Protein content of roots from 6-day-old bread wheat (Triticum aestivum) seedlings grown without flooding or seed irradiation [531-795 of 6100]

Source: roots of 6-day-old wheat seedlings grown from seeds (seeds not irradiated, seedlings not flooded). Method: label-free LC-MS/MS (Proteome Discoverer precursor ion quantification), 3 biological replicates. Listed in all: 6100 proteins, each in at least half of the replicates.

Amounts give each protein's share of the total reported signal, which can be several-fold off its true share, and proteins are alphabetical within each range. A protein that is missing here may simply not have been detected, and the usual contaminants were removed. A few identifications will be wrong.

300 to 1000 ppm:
symbol,protein name
1-FEHw1,Fructan 1-exohydrolase w1
A0A0G2QKG4,Vacuolar ATPase subunit D1
A0A3B6AUM2,Leucyl-tRNA synthetase
A0A3B6AXP8,Ubiquitinyl hydrolase 1
A0A3B6B194,PLAT domain-containing protein
A0A3B6HSA1,W2 domain-containing protein
A0A3B6HTK9,Coatomer subunit gamma
A0A3B6K9K7,ATP synthase subunit alpha
A0A3B6MYU6,aldehyde oxidase
A0A3B6MZF9,Leuk-A4-hydro_C domain-containing protein
A0A3B6NR24,Isocitrate dehydrogenase
A0A3B6QG52,Uncharacterized protein
A0A3B6RER4,60S ribosomal protein L32
A0A3B6TV50,Charged multivesicular body protein 4b
acT4,Putative acyl transferase 4
APT1,Adenine phosphoribosyltransferase 1
CAMPLR22A2D_LOCUS123,"Genome assembly, chromosome: II"
CAMPLR22A2D_LOCUS1958,"Genome assembly, chromosome: II"
CAMPLR22A2D_LOCUS2180,Protein-serine/threonine phosphatase
CAMPLR22A2D_LOCUS2419,"Genome assembly, chromosome: II"
CAMPLR22A2D_LOCUS2773,Eukaryotic translation initiation factor 3 subunit H
CAMPLR22A2D_LOCUS2870,"Cytochrome b-c1 complex subunit Rieske, mitochondrial"
CAMPLR22A2D_LOCUS3278,Prohibitin
CAMPLR22A2D_LOCUS333,Eukaryotic translation initiation factor 3 subunit M
FVE,FVE
g6pdh,Glucose-6-phosphate 1-dehydrogenase
HSP90-2,Heat shock protein 90
LOC100136987,Peroxidase
LOC100146088,V-type proton ATPase subunit F
LOC100146089,V-type proton ATPase subunit G
LOC101290688,Farnesyl pyrophosphate synthase D2
LOC123045745,Amine oxidase
LOC123047259,Superoxide dismutase
LOC123051116,TIP120 domain-containing protein
LOC123053516,"(1,31,4) beta glucanase"
LOC123062711,Actin
LOC123069825,WHy domain-containing protein
LOC123077540,Valyl-tRNA synthetase
LOC123077703,KOW domain-containing protein
LOC123077887,Salt stress root protein RS1
LOC123080311,Mitochondrial import receptor subunit TOM20
LOC123083122,Potassium transporter
LOC123085442,Oxysterol-binding protein
LOC123085586,CBM20 domain-containing protein
LOC123085685,Uncharacterized protein
LOC123087987,Coatomer subunit beta'
LOC123088177,"Succinate dehydrogenase subunit 5, mitochondrial"
LOC123090852,WD_REPEATS_REGION domain-containing protein
LOC123090876,PCI domain-containing protein
LOC123091737,glutathione transferase
LOC123092124,Eukaryotic translation initiation factor 3 subunit I
LOC123093111,Seryl-tRNA synthetase
LOC123096080,Dihydrolipoyllysine-residue succinyltransferase
LOC123096357,Pyruvate kinase
LOC123097326,40S ribosomal protein S28
LOC123097478,Beta-adaptin-like protein
LOC123099243,Beta-amylase
LOC123102055,Glutathione transferase
LOC123102920,Adenylate kinase
LOC123103922,Formyltetrahydrofolate synthetase
LOC123104148,Uncharacterized protein
LOC123104607,Proteasome subunit alpha type
LOC123104949,Lipoxygenase
LOC123108322,Glutathione transferase
LOC123110957,HECT-type E3 ubiquitin transferase
LOC123111836,Phosphopyruvate hydratase
LOC123111911,PKS_ER domain-containing protein
LOC123112933,AIG1-type G domain-containing protein
LOC123113080,Transmembrane 9 superfamily member
LOC123113177,MBD domain-containing protein
LOC123113398,Aspartate-semialdehyde dehydrogenase
LOC123113989,Uncharacterized protein
LOC123115855,Histone H2A
LOC123120701,Polyadenylate-binding protein
LOC123121890,FAD-binding PCMH-type domain-containing protein
LOC123123096,"Ferredoxin--NADP reductase, chloroplastic"
LOC123127617,B-keto acyl reductase
LOC123127802,hydroxycinnamoyl-CoA:5-hydroxyanthranilate N-hydroxycinnamoyltransferase
LOC123128986,Acetate--CoA ligase
LOC123131673,RNA helicase
LOC123131777,60S ribosomal protein L13
LOC123132047,Endoglucanase
LOC123136012,Eukaryotic translation initiation factor 3 subunit F
LOC123136075,Uncharacterized protein
LOC123136139,Calnexin
LOC123136182,DNA damage-binding protein 1
LOC123137328,Iso_dh domain-containing protein
LOC123137628,RmlD_sub_bind domain-containing protein
LOC123137946,"ATP synthase subunit O, mitochondrial"
LOC123138423,Inorganic diphosphatase
LOC123139878,Aldo_ket_red domain-containing protein
LOC123139951,K Homology domain-containing protein
LOC123140444,Vesicle-fusing ATPase
LOC123142306,Uncharacterized protein
LOC123145260,Heat shock 70 kDa protein 17
LOC123145337,Enhancer of mRNA-decapping protein 4 WD40 repeat region domain-containing protein
LOC123145881,Cytochrome b5 heme-binding domain-containing protein
LOC123147503,"Succinate dehydrogenase [ubiquinone] iron-sulfur subunit, mitochondrial"
LOC123149004,Ribonucleoside-diphosphate reductase
LOC123150077,Annexin
LOC123150965,tricin synthase
LOC123156041,Protein kinase domain-containing protein
LOC123156867,NTF2 domain-containing protein
LOC123159438,Peroxidase
LOC123159572,GSDH domain-containing protein
LOC123161869,demethylphylloquinone reductase
LOC123164058,Phosphoenolpyruvate carboxylase
LOC123164189,DUF642 domain-containing protein
LOC123164354,Dolichyl-diphosphooligosaccharide--protein glycosyltransferase 48 kDa subunit
LOC123164695,Uncharacterized protein
LOC123165661,Proteasome subunit alpha type
LOC123167007,Peroxidase
LOC123172975,GST C-terminal domain-containing protein
LOC123180745,ER membrane protein complex subunit 1
LOC123180825,Uncharacterized protein
LOC123181021,UDP-glucose:glycoprotein glucosyltransferase
LOC123181712,Importin N-terminal domain-containing protein
LOC123182113,NmrA domain-containing protein
LOC123183015,60S ribosomal protein L37a
LOC123183070,UBC core domain-containing protein
LOC123187084,Peptidase S54 rhomboid domain-containing protein
LOC123187096,Phosphoglycerate mutase-like protein
LOC123187571,Xylose isomerase
LOC123191172,Peroxidase
LOC542824,alanine--glyoxylate transaminase
LOC543402,Dehydrin
LOC780632,Uncharacterized protein
nad7,NAD(P)H dehydrogenase subunit H
P5CS,Delta-1-pyrroline-5-carboxylate synthase
PFK,ATP-dependent 6-phosphofructokinase
Pr-1-17,Pathogenesis-related protein 1-17
Pur-B1,Acidic protein
PURA,"Adenylosuccinate synthetase, chloroplastic"
SAMS,S-adenosylmethionine synthase
TaSAG1,Aminotransferase
TCTP,Translationally-controlled tumor protein homolog
TRAES_3BF024300150CFD_c1,Uncharacterized protein
TRAES_3BF033900100CFD_c1,Uncharacterized protein
TRAES_3BF049800050CFD_c1,Eukaryotic translation initiation factor 3 subunit L
TRAES_3BF139100030CFD_c1,OMPdecase
TRAES_3BF271000010CFD_c1,PRISE-like Rossmann-fold domain-containing protein

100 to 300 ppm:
gene,protein
A0A3B5Z2H5,"6-phosphogluconate dehydrogenase, decarboxylating"
A0A3B6FKR5,Importin N-terminal domain-containing protein
A0A3B6IRD6,Uncoupling protein
A0A3B6IRG6,Uncharacterized protein
A0A3B6JL49,Argininosuccinate lyase
A0A3B6KGR6,Protein disulfide-isomerase
A0A3B6KHN0,Puromycin-sensitive aminopeptidase
A0A3B6LWN3,Alpha-mannosidase
A0A3B6NQQ3,Metal-dependent protein hydrolase
A0A3B6SPD7,Peroxidase
CAMPLR22A2D_LOCUS2716,"Genome assembly, chromosome: II"
CAMPLR22A2D_LOCUS3417,"Genome assembly, chromosome: II"
CAMPLR22A2D_LOCUS5324,Sulfotransferase
CAMPLR22A2D_LOCUS961,"Genome assembly, chromosome: II"
LOC123040644,Peroxidase
LOC123042222,DNA helicase
LOC123044204,Aminotran_1_2 domain-containing protein
LOC123044207,40S ribosomal protein SA
LOC123044234,Ribosomal_L18e/L15P domain-containing protein
LOC123044457,Tubulin alpha chain
LOC123046937,Uncharacterized protein
LOC123046950,WD_REPEATS_REGION domain-containing protein
LOC123047180,Fn3_like domain-containing protein
LOC123050078,Uncharacterized protein
LOC123050957,"ATP synthase subunit e, mitochondrial"
LOC123053332,Protein kinase domain-containing protein
LOC123054635,Citrulline--aspartate ligase
LOC123057740,Actin
LOC123060373,Uncharacterized protein
LOC123060490,Ubiquitin carboxyl-terminal hydrolase
LOC123065943,Methyltransf_11 domain-containing protein
LOC123070729,Proteasome subunit alpha type
LOC123076868,WD_REPEATS_REGION domain-containing protein
LOC123077848,Reticulon-like protein
LOC123078217,GTP-binding protein SAR1A
LOC123078227,LisH domain-containing protein
LOC123078367,Shikimate dehydrogenase
LOC123078382,Uncharacterized protein
LOC123078551,Uncharacterized protein
LOC123078767,FAS1 domain-containing protein
LOC123080061,O-methyltransferase domain-containing protein
LOC123080280,Small ubiquitin-related modifier
LOC123081838,NAD(P)H dehydrogenase (quinone)
LOC123085168,SEC7 domain-containing protein
LOC123085736,Mitochondrial import receptor subunit TOM40-1
LOC123085793,EGF_CA domain-containing protein
LOC123086443,Obtusifoliol 14-alpha demethylase
LOC123086879,O-methyltransferase ZRP4
LOC123088224,Glutathione transferase
LOC123088588,Sucrose:sucrose 1-fructosyltransferase
LOC123090570,5-methyltetrahydropteroyltriglutamate--homocysteine S-methyltransferase
LOC123090736,Uncharacterized protein
LOC123091483,UDP-glucose 6-dehydrogenase
LOC123095779,Proteasome subunit beta
LOC123096716,SOR_SNZ domain-containing protein
LOC123098126,Transmembrane 9 superfamily member
LOC123098181,hydroperoxide dehydratase
LOC123098431,NADH dehydrogenase [ubiquinone] 1 alpha subcomplex subunit 13
LOC123099094,Apyrase
LOC123102394,Methionyl-tRNA synthetase
LOC123103366,AMP-binding domain-containing protein
LOC123103816,Eukaryotic translation initiation factor 3 subunit C
LOC123104065,HATPase_c domain-containing protein
LOC123105027,Beta-glucosidase
LOC123105079,UDP-glucose 6-dehydrogenase
LOC123105426,Lysine--tRNA ligase
LOC123106043,Cation_ATPase_N domain-containing protein
LOC123111250,Calcium-transporting ATPase
LOC123111474,Aspartate--tRNA ligase
LOC123112716,Epimerase domain-containing protein
LOC123114336,3Beta_HSD domain-containing protein
LOC123119853,Probable bifunctional methylthioribulose-1-phosphate dehydratase/enolase-phosphatase E1
LOC123120058,L-ascorbate peroxidase
LOC123122702,MBD domain-containing protein
LOC123123478,Dihydrolipoamide acetyltransferase component of pyruvate dehydrogenase complex
LOC123123738,Prohibitin
LOC123127192,MFS domain-containing protein
LOC123132260,Protein-serine/threonine phosphatase
LOC123136555,Uncharacterized protein
LOC123138008,Fatty acid desaturase domain-containing protein
LOC123139359,"NADH dehydrogenase [ubiquinone] flavoprotein 2, mitochondrial"
LOC123144876,Adenosine kinase
LOC123145271,Thioredoxin reductase
LOC123145296,Clustered mitochondria protein homolog
LOC123146261,Aquaporin
LOC123147421,NADH:ubiquinone reductase (non-electrogenic)
LOC123148574,Oxidored_FMN domain-containing protein
LOC123149972,Ubiquitin receptor RAD23
LOC123150035,"GDP-mannose 4,6-dehydratase"
LOC123150260,Proteasome subunit beta
LOC123150571,DUF89 domain-containing protein
LOC123155700,ABC transporter domain-containing protein
LOC123156616,PfkB domain-containing protein
LOC123157268,Polyadenylate-binding protein
LOC123163901,Dynamin GTPase
LOC123165022,Nicalin
LOC123165032,Pyr_redox_2 domain-containing protein
LOC123165106,Sulfite oxidase
LOC123165567,dihydroxy-acid dehydratase
LOC123167493,Uncharacterized protein
LOC123168734,Uncharacterized protein
LOC123168988,V-ATPase 69 kDa subunit
LOC123169233,Transmembrane 9 superfamily member
LOC123170475,60S ribosomal protein L22
LOC123181203,Malic enzyme
LOC123181475,Uncharacterized protein
LOC123182043,Guanosine nucleotide diphosphate dissociation inhibitor
LOC123182114,CRAL-TRIO domain-containing protein
LOC123182293,PWWP domain-containing protein
LOC123183097,FAS1 domain-containing protein
LOC123184329,Dirigent protein
LOC123188198,Uncharacterized protein
LOC123188587,Malic enzyme
LOC123188958,L51_S25_CI-B8 domain-containing protein
LOC123190692,Glucose-6-phosphate 1-epimerase
LOC123191393,Histidine--tRNA ligase
M1NQF1,Calreticulin-like protein
SOS4,Pyridoxal kinase
TaMDC1,Cysteine proteinase inhibitor
TaPDIL1-1delta,Protein disulfide-isomerase
TRAES_3BF044300010CFD_c1,Uncharacterized protein
TRAES_3BF067800160CFD_c1,Cysteine synthase
tsk1,SKP1-like protein
WC3,Cysteine proteinase inhibitor